**potA2 (Spermidine/putrescine import ATP-binding protein PotA 2) in Pseudomonas aeruginosa**

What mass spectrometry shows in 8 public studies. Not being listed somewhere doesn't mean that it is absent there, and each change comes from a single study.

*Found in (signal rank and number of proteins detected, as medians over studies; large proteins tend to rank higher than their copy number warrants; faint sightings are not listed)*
- cultured cells (Pseudomonas aeruginosa with Pseudomonas phage WCHPA-P1): #1100 of 3400 (1 study)
- cultured cells: #1000 of 3000 (6 studies, 850 to 2900)
- cultured cells (Pseudomonas aeruginosa with Pseudomonas phage phiKZ): #1100 of 3000 (2 studies, 1000 to 1200)